Tyrosine phosphorylation in human DOHH2 lymphoma cells after 15 min of CSK inhibition

DOHH2 is a germinal-centre-derived human B-cell lymphoma line. Cells were treated for 15 min with a 500 nM CSK inhibitor or with DMSO. CSK restrains Src-family kinases such as LYN by phosphorylating their C-terminal inhibitory tyrosine. Tyrosine-phosphorylated peptides were enriched with an anti-phosphotyrosine antibody.

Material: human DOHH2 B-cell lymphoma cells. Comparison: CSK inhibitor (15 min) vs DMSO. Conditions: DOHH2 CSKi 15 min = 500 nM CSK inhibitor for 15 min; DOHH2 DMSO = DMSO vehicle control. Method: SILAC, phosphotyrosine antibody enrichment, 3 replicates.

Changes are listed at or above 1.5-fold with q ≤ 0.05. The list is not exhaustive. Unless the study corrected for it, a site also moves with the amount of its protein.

Of 652 tyrosine phosphorylation sites tested, 79 were higher and 55 lower in “DOHH2 CSKi 15 min” than in “DOHH2 DMSO”.

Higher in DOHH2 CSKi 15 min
CSK Y184 – Tyrosine-protein kinase CSK [P41240]: 18×, 3/3 agree
SHC1 Y427 – SHC-transforming protein 1 [P29353]: 16×, 3/3 agree
SHC1 Y349 – SHC-transforming protein 1 [P29353]: 14×, 2/2 agree
STAM2 Y192 – Signal transducing adapter molecule 2 [O75886]: 13×, 3/3 agree
STAM Y198 – Signal transducing adapter molecule 1 [Q92783]: 12×, 2/2 agree
CRKL Y251 – Crk-like protein [P46109]: 9.8×, 2/2 agree
ITSN2 Y553 – Intersectin-2 [Q9NZM3]: 9.1×, 3/3 agree
INPPL1 Y986 – Phosphatidylinositol 3,4,5-trisphosphate 5-phosphatase 2 [O15357]: 8.5×, 3/3 agree
INPP5D Y915 – Phosphatidylinositol 3,4,5-trisphosphate 5-phosphatase 1 [Q92835]: 6.8×, 3/3 agree
GAB1 Y659 – GRB2-associated-binding protein 1 [Q13480]: 6.1×, 3/3 agree
ZDHHC13 Y59 – Palmitoyltransferase ZDHHC13 [Q8IUH4]: 5.5×, 2/2 agree
DOK1 Y449 – Docking protein 1 [Q99704]: 5×, 3/3 agree
LYN Y32 – Tyrosine-protein kinase Lyn [P07948]: 4.8×, 3/3 agree
CBL Y700 – E3 ubiquitin-protein ligase CBL [P22681]: 4.8×, 3/3 agree
DOK3 Y432 – Docking protein 3 [Q7L591]: 4.8×, 2/2 agree
LAT2 Y136 – Linker for activation of T-cells family member 2 [Q9GZY6]: 4.7×, 3/3 agree
CBL Y674 – E3 ubiquitin-protein ligase CBL [P22681]: 4.7×, 3/3 agree
PAG1 Y227 – Phosphoprotein associated with glycosphingolipid-enriched microdomains 1 [Q9NWQ8]: 4.4×, 3/3 agree
TEC Y519 – Tyrosine-protein kinase Tec [P42680]: 4.4×, 3/3 agree
SWAP70 Y517 – Switch-associated protein 70 [Q9UH65]: 4.3×, 2/2 agree
FCMR Y315 – Immunoglobulin mu Fc receptor [O60667]: 3.8×, 3/3 agree
CBL/CBLB Y371 – E3 ubiquitin-protein ligase CBL [P22681]: 3.8×, 3/3 agree
DOK1 Y409 – Docking protein 1 [Q99704]: 3.7×, 3/3 agree
PAG1 Y181 – Phosphoprotein associated with glycosphingolipid-enriched microdomains 1 [Q9NWQ8]: 3.7×, 3/3 agree
MAPK3 Y204 – Mitogen-activated protein kinase 3 [P27361]: 3.7×, 2/2 agree
LYN/HCK Y397 – Tyrosine-protein kinase Lyn [P07948]: 3.6×, 3/3 agree
PAG1 Y359 – Phosphoprotein associated with glycosphingolipid-enriched microdomains 1 [Q9NWQ8]: 3.4×, 3/3 agree
MCEMP1 Y38 – Mast cell-expressed membrane protein 1 [Q8IX19]: 3.4×, 3/3 agree
MAP4K5 Y31 – Mitogen-activated protein kinase kinase kinase kinase 5 [Q9Y4K4]: 3.4×, 3/3 agree
LAT2 Y193 – Linker for activation of T-cells family member 2 [Q9GZY6]: 3.2×, 2/2 agree
BLK Y389 – Tyrosine-protein kinase Blk [P51451]: 3.2×, 3/3 agree
PAG1 Y341 – Phosphoprotein associated with glycosphingolipid-enriched microdomains 1 [Q9NWQ8]: 3.1×, 3/3 agree
PAG1 Y163 – Phosphoprotein associated with glycosphingolipid-enriched microdomains 1 [Q9NWQ8]: 3×, 3/3 agree
LAT2 Y40 – Linker for activation of T-cells family member 2 [Q9GZY6]: 2.7×, 2/2 agree
LCK Y394 – Tyrosine-protein kinase Lck [P06239]: 2.6×, 3/3 agree
HCK Y209 – Tyrosine-protein kinase HCK [P08631]: 2.6×, 3/3 agree
IQGAP1 Y855 – Ras GTPase-activating-like protein IQGAP1 [P46940]: 2.5×, 3/3 agree
MAPK1 Y187 – Mitogen-activated protein kinase 1 [P28482]: 2.5×, 3/3 agree
FGR Y412 – Tyrosine-protein kinase Fgr [P09769]: 2.5×, 3/3 agree
PAG1 Y387 – Phosphoprotein associated with glycosphingolipid-enriched microdomains 1 [Q9NWQ8]: 2.4×, 3/3 agree
LAT2 Y58 – Linker for activation of T-cells family member 2 [Q9GZY6]: 2.4×, 2/2 agree
PAG1 Y417 – Phosphoprotein associated with glycosphingolipid-enriched microdomains 1 [Q9NWQ8]: 2.4×, 3/3 agree
LCP1 Y300 – Plastin-2 [P13796]: 2.3×, 3/3 agree
CLTC Y1211 – Clathrin heavy chain 1 [Q00610]: 2.3×, 3/3 agree
RPS8 Y27 – Small ribosomal subunit protein eS8 [P62241]: 2.3×, 2/2 agree
SYK Y526 – Tyrosine-protein kinase SYK [P43405]: 2.2×, 3/3 agree
PAG1 Y317 – Phosphoprotein associated with glycosphingolipid-enriched microdomains 1 [Q9NWQ8]: 2.2×, 3/3 agree
PTPN6 Y536 – Tyrosine-protein phosphatase non-receptor type 6 [P29350]: 2.2×, 3/3 agree
LMO7 Y185 – LIM domain only protein 7 [Q8WWI1]: 2.1×, 2/2 agree
LNPEP Y70 – Leucyl-cystinyl aminopeptidase [Q9UIQ6]: 2.1×, 3/3 agree
DOK3 Y398 – Docking protein 3 [Q7L591]: 2.1×, 3/3 agree
CD22 Y796 – B-cell receptor CD22 [P20273]: 2.1×, 3/3 agree
SYK Y352 – Tyrosine-protein kinase SYK [P43405]: 2.1×, 3/3 agree
SASH3 Y189 – SAM and SH3 domain-containing protein 3 [O75995]: 2.1×, 3/3 agree
RPL28 Y25 – Large ribosomal subunit protein eL28 [P46779]: 2×, 2/2 agree
PRKCD Y334 – Protein kinase C delta type [Q05655]: 1.9×, 3/3 agree
MKRN1 Y309 – E3 ubiquitin-protein ligase makorin-1 [Q9UHC7]: 1.9×, 3/3 agree
LYN Y194 – Tyrosine-protein kinase Lyn [P07948]: 1.9×, 2/2 agree
ELAPOR2 Y994 – Endosome/lysosome-associated apoptosis and autophagy regulator family member 2 [A8MWY0]: 1.8×, 3/3 agree
INPPL1 Y886 – Phosphatidylinositol 3,4,5-trisphosphate 5-phosphatase 2 [O15357]: 1.8×, 3/3 agree
GGA2 Y269 – ADP-ribosylation factor-binding protein GGA2 [Q9UJY4]: 1.8×, 3/3 agree
SFPQ Y691 – Splicing factor, proline- and glutamine-rich [P23246]: 1.8×, 2/2 agree
PLCG2 Y759 – 1-phosphatidylinositol 4,5-bisphosphate phosphodiesterase gamma-2 [P16885]: 1.8×, 3/3 agree
ACTB/ACTG1 Y198 – Actin, cytoplasmic 1 [P60709]: 1.8×, 3/3 agree
CD19 Y500 – B-lymphocyte antigen CD19 [P15391]: 1.8×, 3/3 agree
ITSN2 Y968 – Intersectin-2 [Q9NZM3]: 1.7×, 3/3 agree
CLTC Y1206 – Clathrin heavy chain 1 [Q00610]: 1.6×, 3/3 agree
ACTB/ACTG1/ACTA1 Y53 – Actin, cytoplasmic 1 [P60709]: 1.6×, 3/3 agree
PRAG1 Y413 – Inactive tyrosine-protein kinase PRAG1 [Q86YV5]: 1.6×, 3/3 agree
SRSF9 Y70 – Serine/arginine-rich splicing factor 9 [Q13242]: 1.6×, 3/3 agree
WRNIP1 Y500 – ATPase WRNIP1 [Q96S55]: 1.6×, 3/3 agree
PIK3AP1 Y694 – Phosphoinositide 3-kinase adapter protein 1 [Q6ZUJ8]: 1.6×, 3/3 agree
CD37 Y274 – Leukocyte antigen CD37 [P11049]: 1.6×, 3/3 agree
CLTC Y1477 – Clathrin heavy chain 1 [Q00610]: 1.6×, 3/3 agree
PTPN11 Y580 – Tyrosine-protein phosphatase non-receptor type 11 [Q06124]: 1.6×, 3/3 agree
SYK Y203 – Tyrosine-protein kinase SYK [P43405]: 1.6×, 3/3 agree
CALM3 Y100 – Calmodulin-3 [P0DP25]: 1.5×, 3/3 agree
INPP5D Y865 – Phosphatidylinositol 3,4,5-trisphosphate 5-phosphatase 1 [Q92835]: 1.5×, 3/3 agree
DBI Y29 – Acyl-CoA-binding protein [P07108]: 1.5×, 3/3 agree

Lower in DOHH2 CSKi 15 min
DIDO1 Y1700 – Death-inducer obliterator 1 [Q9BTC0]: 3.3×, 2/2 agree
NUMA1 Y1774 – Nuclear mitotic apparatus protein 1 [Q14980]: 3×, 3/3 agree
RPF2 Y263 – Ribosome production factor 2 homolog [Q9H7B2]: 2.6×, 3/3 agree
PNO1 Y238 – RNA-binding protein PNO1 [Q9NRX1]: 2.6×, 2/2 agree
KIF23 Y881 – Kinesin-like protein KIF23 [Q02241]: 2.4×, 3/3 agree
PPP1CB Y306 – Serine/threonine-protein phosphatase PP1-beta catalytic subunit [P62140]: 2.3×, 3/3 agree
EIF2A Y250 – Eukaryotic translation initiation factor 2A [Q9BY44]: 2.3×, 3/3 agree
FXR1 Y477 – RNA-binding protein FXR1 [P51114]: 2.1×, 3/3 agree
ATXN2L Y349 – Ataxin-2-like protein [Q8WWM7]: 2.1×, 3/3 agree
CDV3 Y190 – Protein CDV3 homolog [Q9UKY7]: 2.1×, 3/3 agree
YWHAE Y9 – 14-3-3 protein epsilon [P62258]: 2.1×, 2/2 agree
MIDEAS Y624 – Mitotic deacetylase-associated SANT domain protein [Q6PJG2]: 2.1×, 2/2 agree
SHMT1 Y34 – Serine hydroxymethyltransferase, cytosolic [P34896]: 2.1×, 3/3 agree
FUS Y468 – RNA-binding protein FUS [P35637]: 2.1×, 3/3 agree
LAS1L Y536 – Ribosomal biogenesis protein LAS1L [Q9Y4W2]: 2.1×, 3/3 agree
LYN Y508 – Tyrosine-protein kinase Lyn [P07948]: 2×, 3/3 agree
RRP12 Y1251 – RRP12-like protein [Q5JTH9]: 2×, 3/3 agree
FAM120A Y431 – Constitutive coactivator of PPAR-gamma-like protein 1 [Q9NZB2]: 2×, 3/3 agree
TJP2 Y1118 – Tight junction protein 2 [Q9UDY2]: 2×, 3/3 agree
HNRNPK Y380 – Heterogeneous nuclear ribonucleoprotein K [P61978]: 2×, 2/2 agree
PRRC2B Y1141 – Protein PRRC2B [Q5JSZ5]: 1.9×, 3/3 agree
IKZF1 Y435 – DNA-binding protein Ikaros [Q13422]: 1.9×, 3/3 agree
NUMA1 Y1836 – Nuclear mitotic apparatus protein 1 [Q14980]: 1.9×, 3/3 agree
FERMT3 Y504 – Fermitin family homolog 3 [Q86UX7]: 1.9×, 3/3 agree
HNRNPA0 Y180 – Heterogeneous nuclear ribonucleoprotein A0 [Q13151]: 1.9×, 3/3 agree
STAT1 Y701 – Signal transducer and activator of transcription 1-alpha/beta [P42224]: 1.8×, 3/3 agree
TPP2 Y1056 – Tripeptidyl-peptidase 2 [P29144]: 1.8×, 2/2 agree
NFYA Y266 – Nuclear transcription factor Y subunit alpha [P23511]: 1.8×, 3/3 agree
KIF23 Y582 – Kinesin-like protein KIF23 [Q02241]: 1.8×, 3/3 agree
PPP1R18 Y230 – Phostensin [Q6NYC8]: 1.8×, 3/3 agree
NIPA2 Y328 – Magnesium transporter NIPA2 [Q8N8Q9]: 1.8×, 2/2 agree
MYH9 Y11 – Myosin-9 [P35579]: 1.8×, 3/3 agree
AKAP11 Y424 – A-kinase anchor protein 11 [Q9UKA4]: 1.8×, 3/3 agree
EMD Y161 – Emerin [P50402]: 1.7×, 3/3 agree
NFKBIE Y155 – NF-kappa-B inhibitor epsilon [O00221]: 1.7×, 2/2 agree
PSMA2 Y101 – Proteasome subunit alpha type-2 [P25787]: 1.7×, 2/2 agree
POLR2B Y845 – DNA-directed RNA polymerase II subunit RPB2 [P30876]: 1.7×, 3/3 agree
BTK Y551 – Tyrosine-protein kinase BTK [Q06187]: 1.7×, 3/3 agree
SF3B2 Y806 – Splicing factor 3B subunit 2 [Q13435]: 1.7×, 3/3 agree
ZNF608 Y1088 – Zinc finger protein 608 [Q9ULD9]: 1.7×, 3/3 agree
SLU7 Y297 – Pre-mRNA-splicing factor SLU7 [O95391]: 1.7×, 3/3 agree
INTS4 Y10 – Integrator complex subunit 4 [Q96HW7]: 1.7×, 3/3 agree
BAIAP2L1 Y274 – BAR/IMD domain-containing adapter protein 2-like 1 [Q9UHR4]: 1.7×, 3/3 agree
PIK3AP1 Y419 – Phosphoinositide 3-kinase adapter protein 1 [Q6ZUJ8]: 1.6×, 3/3 agree
CYFIP1/CYFIP2 Y1054 – Cytoplasmic FMR1-interacting protein 1 [Q7L576]: 1.6×, 3/3 agree
SERBP1 Y207 – SERPINE1 mRNA-binding protein 1 [Q8NC51]: 1.6×, 3/3 agree
OCIAD1 Y199 – OCIA domain-containing protein 1 [Q9NX40]: 1.6×, 2/2 agree
HCLS1 Y198 – Hematopoietic lineage cell-specific protein [P14317]: 1.6×, 2/2 agree
GSTP1 Y8 – Glutathione S-transferase P [P09211]: 1.6×, 3/3 agree
SEC16A Y991 – Protein transport protein Sec16A [O15027]: 1.5×, 3/3 agree
PAICS Y22 – Bifunctional phosphoribosylaminoimidazole carboxylase/phosphoribosylaminoimidazole succinocarboxamide synthetase [P22234]: 1.5×, 3/3 agree
ACTR10 Y4 – Actin-related protein 10 [Q9NZ32]: 1.5×, 3/3 agree
G6PD Y503 – Glucose-6-phosphate 1-dehydrogenase [P11413]: 1.5×, 2/2 agree
MTA2 Y437 – Metastasis-associated protein MTA2 [O94776]: 1.5×, 3/3 agree
PRPF8 Y2062 – Pre-mRNA-processing-splicing factor 8 [Q6P2Q9]: 1.5×, 3/3 agree

Adaptor and scaffold sites rise, including SHC1 Y427 and Y349, STAM and STAM2, CRKL Y251, CBL, and the lipid phosphatases SHIP1 and SHIP2. The activation-loop sites of MAPK3 and MAPK1 also increase. LYN Y508 falls, and most of the other decreases are on nuclear and RNA-binding proteins.